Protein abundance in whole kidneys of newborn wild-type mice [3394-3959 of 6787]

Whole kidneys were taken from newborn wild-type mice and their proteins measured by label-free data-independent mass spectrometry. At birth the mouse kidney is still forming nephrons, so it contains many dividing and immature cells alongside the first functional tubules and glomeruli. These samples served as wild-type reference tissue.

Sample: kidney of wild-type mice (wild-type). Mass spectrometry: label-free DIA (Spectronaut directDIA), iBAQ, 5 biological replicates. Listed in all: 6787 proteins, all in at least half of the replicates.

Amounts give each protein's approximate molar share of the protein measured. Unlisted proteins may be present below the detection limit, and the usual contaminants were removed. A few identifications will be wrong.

3394. Exoc1  16 ppm
3395. Map1s  16 ppm
3396. Arid2  16 ppm
3397. Arvcf  16 ppm
3398. Degs1  16 ppm
3399. Kin  16 ppm
3400. Commd8  16 ppm
3401. Aebp1  16 ppm
3402. Trim12c  16 ppm
3403. Rnaseh2b  16 ppm
3404. Trnau1ap  16 ppm
3405. Cog3  16 ppm
3406. Sugp1  16 ppm
3407. Stx5  16 ppm
3408. Akt1  16 ppm
3409. Mtres1  16 ppm
3410. Tmx4  16 ppm
3411. Nubpl  16 ppm
3412. Exog  16 ppm
3413. Xpnpep3  16 ppm
3414. Crnkl1  16 ppm
3415. Yaf2  16 ppm
3416. Ca14  15 ppm
3417. Qtrt1  15 ppm
3418. Rpia  15 ppm
3419. Cnot10  15 ppm
3420. Trim35  15 ppm
3421. Nek9  15 ppm
3422. Yipf3  15 ppm
3423. Ift52  15 ppm
3424. Lxn  15 ppm
3425. Pwp2  15 ppm
3426. Dmac2l  15 ppm
3427. Klhl9  15 ppm
3428. Mrpl55  15 ppm
3429. Tstd3  15 ppm
3430. Rybp  15 ppm
3431. Epha2  15 ppm
3432. Slc22a8  15 ppm
3433. Sigirr  15 ppm
3434. Zmym4  15 ppm
3435. Dnm1  15 ppm
3436. Wapl  15 ppm
3437. Fam171a1  15 ppm
3438. Surf6  15 ppm
3439. Sowahc  15 ppm
3440. Mrpl33  15 ppm
3441. Ube4a  15 ppm
3442. Ago1  15 ppm
3443. Lamb2  15 ppm
3444. Myo7a  15 ppm
3445. Leng8  15 ppm
3446. Cd36  15 ppm
3447. Ptar1  15 ppm
3448. Crp  15 ppm
3449. Mcur1  15 ppm
3450. Derl1  15 ppm
3451. Utp6  15 ppm
3452. Fbxo21  15 ppm
3453. Cog2  15 ppm
3454. Ppil2  15 ppm
3455. Ogfod3  15 ppm
3456. Sfrp1  15 ppm
3457. Strbp  15 ppm
3458. Slc39a6  15 ppm
3459. Gja1  15 ppm
3460. Eipr1  15 ppm
3461. Rpp14  15 ppm
3462. Mipep  15 ppm
3463. Mvk  15 ppm
3464. Pip4k2a  15 ppm
3465. Iigp1  15 ppm
3466. Xpnpep2  15 ppm
3467. Hip1r  15 ppm
3468. Nos1ap  15 ppm
3469. Q8K039 (Uncharacterized protein KIAA1143 homolog)  15 ppm
3470. Chaf1a  15 ppm
3471. Stx8  15 ppm
3472. Prkd2  15 ppm
3473. Med8  15 ppm
3474. Bri3bp  15 ppm
3475. Hacl1  15 ppm
3476. N4bp2  15 ppm
3477. Ints14  15 ppm
3478. Uba1y  15 ppm
3479. Sptlc2  15 ppm
3480. Rabep2  15 ppm
3481. Clmn  15 ppm
3482. Mrpl47  15 ppm
3483. Tbpl1  15 ppm
3484. Eva1b  15 ppm
3485. Nol12  15 ppm
3486. Myo9b  15 ppm
3487. Pcm1  15 ppm
3488. Plscr4  15 ppm
3489. Shank3  15 ppm
3490. Insr  15 ppm
3491. Ciao3  15 ppm
3492. Mms19  15 ppm
3493. Dhx29  15 ppm
3494. Uqcc1  15 ppm
3495. Ddx10  15 ppm
3496. Znf622  15 ppm
3497. Kif3b  14 ppm
3498. Clip2  14 ppm
3499. Angptl2  14 ppm
3500. Heph  14 ppm
3501. Cnot6l  14 ppm
3502. Uprt  14 ppm
3503. Mmp2  14 ppm
3504. Gtf3c3  14 ppm
3505. LRWD1  14 ppm
3506. C2cd2  14 ppm
3507. Exosc1  14 ppm
3508. Rap2a  14 ppm
3509. Ugt1a7  14 ppm
3510. Pdp2  14 ppm
3511. Dym  14 ppm
3512. Pnpt1  14 ppm
3513. Pdcl  14 ppm
3514. Ppif  14 ppm
3515. Skic3  14 ppm
3516. Sun1  14 ppm
3517. Mettl1  14 ppm
3518. Ints7  14 ppm
3519. Zfp512b  14 ppm
3520. Cnot7  14 ppm
3521. Cdkn2aip  14 ppm
3522. Kctd15  14 ppm
3523. Tars3  14 ppm
3524. Anks3  14 ppm
3525. Nhlrc3  14 ppm
3526. Fzd2  14 ppm
3527. Ptprd  14 ppm
3528. Idh3g  14 ppm
3529. Hpf1  14 ppm
3530. Nr2f6  14 ppm
3531. Srgap2  14 ppm
3532. Flad1  14 ppm
3533. Prps2  14 ppm
3534. Hdac3  14 ppm
3535. Olfml3  14 ppm
3536. Srbd1  14 ppm
3537. Abhd4  14 ppm
3538. Letmd1  14 ppm
3539. Nfix  14 ppm
3540. Mtmr6  14 ppm
3541. Dnajc21  14 ppm
3542. Pex6  14 ppm
3543. Arb2a  14 ppm
3544. Micu2  14 ppm
3545. Itga8  14 ppm
3546. Rap2c  14 ppm
3547. Gulp1  14 ppm
3548. Wdr37  14 ppm
3549. Amfr  14 ppm
3550. Abi3  14 ppm
3551. Scoc  14 ppm
3552. Cdc123  14 ppm
3553. Cdc42ep4  14 ppm
3554. Paxbp1  14 ppm
3555. Slc2a1  14 ppm
3556. Zc2hc1a  14 ppm
3557. Pcmtd2  14 ppm
3558. Dpp9  14 ppm
3559. Smad3  14 ppm
3560. Itprid2  14 ppm
3561. Slc27a4  14 ppm
3562. Mbd2  14 ppm
3563. Afg3l1  14 ppm
3564. Exoc4  13 ppm
3565. Arl2bp  13 ppm
3566. Tinag  13 ppm
3567. Rasa1  13 ppm
3568. Gins4  13 ppm
3569. Slc30a7  13 ppm
3570. Ipo8  13 ppm
3571. Zc3h7b  13 ppm
3572. Sap30bp  13 ppm
3573. Exoc3l2  13 ppm
3574. Zfp36l1  13 ppm
3575. Plekhg3  13 ppm
3576. Prkrip1  13 ppm
3577. Cd38  13 ppm
3578. Fahd2a  13 ppm
3579. Cd109  13 ppm
3580. L2hgdh  13 ppm
3581. Angptl3  13 ppm
3582. Aqp2  13 ppm
3583. Appl2  13 ppm
3584. C1galt1c1  13 ppm
3585. Mrps24  13 ppm
3586. Stat6  13 ppm
3587. Osbpl1a  13 ppm
3588. Nxt1  13 ppm
3589. Kdm3b  13 ppm
3590. Chit1  13 ppm
3591. Kirrel1  13 ppm
3592. Vwa2  13 ppm
3593. Rbx1  13 ppm
3594. Rab3gap1  13 ppm
3595. Brd2  13 ppm
3596. Cars2  13 ppm
3597. Wiz  13 ppm
3598. Vps37b  13 ppm
3599. Nans  13 ppm
3600. Far1  13 ppm
3601. Strip1  13 ppm
3602. Fbn2  13 ppm
3603. Smpd1  13 ppm
3604. Trmt11  13 ppm
3605. Nfkb1  13 ppm
3606. Coa7  13 ppm
3607. Lonp2  13 ppm
3608. Scyl3  13 ppm
3609. Spg21  13 ppm
3610. Ptpra  13 ppm
3611. Unc45a  13 ppm
3612. Hgh1  13 ppm
3613. Ufsp2  13 ppm
3614. Ddx54  13 ppm
3615. Atg16l1  13 ppm
3616. Birc6  13 ppm
3617. Ptprf  13 ppm
3618. Exoc2  13 ppm
3619. Mtpap  13 ppm
3620. Ripor1  13 ppm
3621. Smn1  13 ppm
3622. Zdhhc20  13 ppm
3623. B4gat1  13 ppm
3624. Ankrd46  13 ppm
3625. Mrc2  13 ppm
3626. Hint3  13 ppm
3627. Pla2g15  13 ppm
3628. Racgap1  13 ppm
3629. Mphosph10  13 ppm
3630. Lsr  13 ppm
3631. Bicc1  13 ppm
3632. Thap11  13 ppm
3633. Msantd2  13 ppm
3634. Acyp2  13 ppm
3635. Psmd10  13 ppm
3636. Polr1g  13 ppm
3637. Nfia  13 ppm
3638. Gpaa1  13 ppm
3639. Thbs4  13 ppm
3640. Cyp2d22  13 ppm
3641. Tmlhe  13 ppm
3642. IntS13  13 ppm
3643. Abhd14a  13 ppm
3644. Otud7b  13 ppm
3645. Atp2b4  13 ppm
3646. Ugt3a2  13 ppm
3647. Acox2  13 ppm
3648. Cdkn2aipnl  13 ppm
3649. Acox3  13 ppm
3650. Fmnl3  13 ppm
3651. Acsl5  13 ppm
3652. Sgf29  13 ppm
3653. Pcf11  13 ppm
3654. Phf2  13 ppm
3655. Wdr26  13 ppm
3656. Hdgfl3  13 ppm
3657. Arfgef1  13 ppm
3658. Entpd1  13 ppm
3659. Ubr2  13 ppm
3660. Zdhhc5  13 ppm
3661. Dph7  13 ppm
3662. Carnmt1  13 ppm
3663. Mef2c  13 ppm
3664. Odr4  12 ppm
3665. Lpcat1  12 ppm
3666. Eps15  12 ppm
3667. Adck1  12 ppm
3668. Cbll1  12 ppm
3669. Slc25a46  12 ppm
3670. Acsl4  12 ppm
3671. Mogat2  12 ppm
3672. Leng1  12 ppm
3673. Rab13  12 ppm
3674. Fuca1  12 ppm
3675. Ngp  12 ppm
3676. Pde2a  12 ppm
3677. Dapk3  12 ppm
3678. Spc25  12 ppm
3679. Nudcd3  12 ppm
3680. Agtr2  12 ppm
3681. Bpgm  12 ppm
3682. Il33  12 ppm
3683. Rrp1b  12 ppm
3684. Nt5c3a  12 ppm
3685. Clptm1l  12 ppm
3686. Ahsa2  12 ppm
3687. Bcar1  12 ppm
3688. Ube4b  12 ppm
3689. Bcl2l11  12 ppm
3690. Vamp7  12 ppm
3691. Antkmt  12 ppm
3692. Bod1l  12 ppm
3693. Hsd3b6  12 ppm
3694. Ugt1a10  12 ppm
3695. Poldip3  12 ppm
3696. Ntpcr  12 ppm
3697. Dock9  12 ppm
3698. Msi1  12 ppm
3699. Tubb1  12 ppm
3700. Washc4  12 ppm
3701. Prss8  12 ppm
3702. Emx2  12 ppm
3703. Gsdmd  12 ppm
3704. Plpp6  12 ppm
3705. Cd1d1  12 ppm
3706. Tesc  12 ppm
3707. Pwp1  12 ppm
3708. Golga1  12 ppm
3709. Pyurf  12 ppm
3710. Rtl8b  12 ppm
3711. Pank1  12 ppm
3712. Abhd17b  12 ppm
3713. Rab11fip5  12 ppm
3714. Ascc2  12 ppm
3715. Snx15  12 ppm
3716. Nexn  12 ppm
3717. Garre1  12 ppm
3718. Fuca2  12 ppm
3719. Zyg11b  12 ppm
3720. Nsmce4a  12 ppm
3721. Cog8  12 ppm
3722. Ubr1  12 ppm
3723. Tigar  12 ppm
3724. Cnp  12 ppm
3725. Rrs1  12 ppm
3726. Larp4b  12 ppm
3727. Tsen2  12 ppm
3728. Wwox  12 ppm
3729. Hdc  12 ppm
3730. Susd2  12 ppm
3731. Ube2e3  12 ppm
3732. Faah  12 ppm
3733. Cavin3  12 ppm
3734. Flrt2  12 ppm
3735. Ltf  12 ppm
3736. Yars2  12 ppm
3737. Trappc8  12 ppm
3738. Pik3r1  12 ppm
3739. Lox  12 ppm
3740. Marchf5  12 ppm
3741. Mettl9  12 ppm
3742. Casp2  12 ppm
3743. Anapc10  12 ppm
3744. Sptbn2  12 ppm
3745. Mrps17  12 ppm
3746. Med30  12 ppm
3747. Pwwp3a  12 ppm
3748. Endod1  12 ppm
3749. Synj1  12 ppm
3750. Klhdc7a  12 ppm
3751. Abca3  12 ppm
3752. Ten1  12 ppm
3753. Hoxa10  12 ppm
3754. Epn3  12 ppm
3755. Tacstd2  12 ppm
3756. Kpna1  12 ppm
3757. Stx6  12 ppm
3758. Chlsn  12 ppm
3759. Ccdc88a  12 ppm
3760. Atxn3  12 ppm
3761. Sparcl1  12 ppm
3762. Gltp  12 ppm
3763. Dsp  12 ppm
3764. Msrb2  12 ppm
3765. Parp12  11 ppm
3766. Suox  11 ppm
3767. H2-Q10  11 ppm
3768. Scaf11  11 ppm
3769. Rmnd1  11 ppm
3770. Klhl22  11 ppm
3771. Tor1a  11 ppm
3772. Ift74  11 ppm
3773. Med17  11 ppm
3774. Tex30  11 ppm
3775. Q80WR5 (UPF0688 protein C1orf174 homolog)  11 ppm
3776. Dlg3  11 ppm
3777. Ccdc134  11 ppm
3778. Rab3a  11 ppm
3779. Rrp8  11 ppm
3780. Akr1c21  11 ppm
3781. Mthfsd  11 ppm
3782. Ctdsp1  11 ppm
3783. Tspan14  11 ppm
3784. Jak1  11 ppm
3785. Nkiras2  11 ppm
3786. Eln  11 ppm
3787. Tbl1x  11 ppm
3788. Wipf1  11 ppm
3789. Zmym2  11 ppm
3790. Celf2  11 ppm
3791. Pdcd11  11 ppm
3792. Lcn2  11 ppm
3793. Prcc  11 ppm
3794. Maea  11 ppm
3795. Commd6  11 ppm
3796. Plin2  11 ppm
3797. Tdrp  11 ppm
3798. Abcd4  11 ppm
3799. Pak1ip1  11 ppm
3800. Slc25a1  11 ppm
3801. Cdk17  11 ppm
3802. Babam1  11 ppm
3803. Kyat1  11 ppm
3804. Tmem135  11 ppm
3805. Cacul1  11 ppm
3806. Kif20b  11 ppm
3807. Selenon  11 ppm
3808. Pbx2  11 ppm
3809. Upf2  11 ppm
3810. Itch  11 ppm
3811. Traf2  11 ppm
3812. Qpctl  11 ppm
3813. Dph5  11 ppm
3814. Ncor1  11 ppm
3815. Zeb2  11 ppm
3816. Fut8  11 ppm
3817. Ankmy2  11 ppm
3818. Sgk2  11 ppm
3819. Slc16a2  11 ppm
3820. Dpp8  11 ppm
3821. Rbbp6  11 ppm
3822. Stat5a  11 ppm
3823. Zpr1  11 ppm
3824. Ciao1  11 ppm
3825. Prkaa2  11 ppm
3826. Arhgef40  11 ppm
3827. Rpf1  11 ppm
3828. Ctrb1  11 ppm
3829. Trappc9  11 ppm
3830. Tmem209  11 ppm
3831. Mtmr9  11 ppm
3832. Wac  11 ppm
3833. Nmi  11 ppm
3834. Sema4b  11 ppm
3835. Sra1  11 ppm
3836. Rnf40  11 ppm
3837. Trub1  11 ppm
3838. Chd2  11 ppm
3839. Iqsec1  11 ppm
3840. Csnk1g3  11 ppm
3841. Znf598  11 ppm
3842. Mios  11 ppm
3843. Cdk19  11 ppm
3844. COA4  11 ppm
3845. Ablim1  11 ppm
3846. Spats2  11 ppm
3847. Noc3l  11 ppm
3848. Mrps18c  11 ppm
3849. Lgr4  11 ppm
3850. E2f4  11 ppm
3851. Sirpa  11 ppm
3852. Dnaaf10  11 ppm
3853. Clcn5  11 ppm
3854. Vps50  11 ppm
3855. Ccdc97  11 ppm
3856. Pyroxd2  11 ppm
3857. Agap1  11 ppm
3858. Dennd1a  11 ppm
3859. Inip  11 ppm
3860. Map2k7  11 ppm
3861. Klhdc4  11 ppm
3862. Vps18  11 ppm
3863. Sptlc1  11 ppm
3864. Nfkbia  11 ppm
3865. Ctsh  11 ppm
3866. Os9  11 ppm
3867. Aatf  11 ppm
3868. Ppil4  11 ppm
3869. Slc15a4  11 ppm
3870. Septin4  11 ppm
3871. Ube2v2  11 ppm
3872. Serpinb6b  11 ppm
3873. Nbn  11 ppm
3874. Rab27b  11 ppm
3875. Pcdhgc3  11 ppm
3876. Trmt61a  10 ppm
3877. Prss35  10 ppm
3878. Luzp1  10 ppm
3879. Nsun5  10 ppm
3880. Dpy19l1  10 ppm
3881. Slu7  10 ppm
3882. Synpo2  10 ppm
3883. Znf280c  10 ppm
3884. Cnnm3  10 ppm
3885. Ttc5  10 ppm
3886. F12  10 ppm
3887. Minpp1  10 ppm
3888. Rictor  10 ppm
3889. Camkmt  10 ppm
3890. Nle1  10 ppm
3891. Rbsn  10 ppm
3892. Usp48  10 ppm
3893. Sncg  10 ppm
3894. Ngfr  10 ppm
3895. Tubb4a  10 ppm
3896. Galnt11  10 ppm
3897. Btaf1  10 ppm
3898. Ces1c  10 ppm
3899. Impact  10 ppm
3900. Plekha7  10 ppm
3901. Kif22  10 ppm
3902. Phactr4  10 ppm
3903. Trmu  10 ppm
3904. Zkscan3  10 ppm
3905. Nat8  10 ppm
3906. Hook1  10 ppm
3907. Atp6v1c2  10 ppm
3908. Polr1f  10 ppm
3909. Gdpd1  10 ppm
3910. Mrc1  10 ppm
3911. Nktr  10 ppm
3912. Mex3d  10 ppm
3913. Alg11  10 ppm
3914. Fam8a1  10 ppm
3915. Mdk  10 ppm
3916. Polr3b  10 ppm
3917. Cadm4  10 ppm
3918. Tfpt  10 ppm
3919. Trip11  10 ppm
3920. Kat8  10 ppm
3921. Zmiz1  10 ppm
3922. Mfn2  10 ppm
3923. Gpm6a  10 ppm
3924. Tlk2  10 ppm
3925. Dhps  10 ppm
3926. Angptl1  10 ppm
3927. Prkca  10 ppm
3928. Rilpl2  10 ppm
3929. Atg3  10 ppm
3930. Icam1  10 ppm
3931. Ralgps2  10 ppm
3932. Lrch3  10 ppm
3933. Dusp9  10 ppm
3934. Snip1  10 ppm
3935. Aspn  10 ppm
3936. Bcr  10 ppm
3937. Vrk3  10 ppm
3938. Lama2  10 ppm
3939. Zhx3  10 ppm
3940. Lrrfip1  10 ppm
3941. Serpind1  10 ppm
3942. Zfp869  10 ppm
3943. Med27  10 ppm
3944. Tfap2b  10 ppm
3945. Brd9  10 ppm
3946. Atf7ip  10 ppm
3947. Sepsecs  10 ppm
3948. Gba1  10 ppm
3949. Aven  10 ppm
3950. Arhgap10  10 ppm
3951. Pard3  10 ppm
3952. Vps26c  10 ppm
3953. Gle1  10 ppm
3954. Ctla2a  9.9 ppm
3955. Znf830  9.9 ppm
3956. Relch  9.9 ppm
3957. Fam76b  9.9 ppm
3958. Tdrd3  9.9 ppm
3959. Nol6  9.9 ppm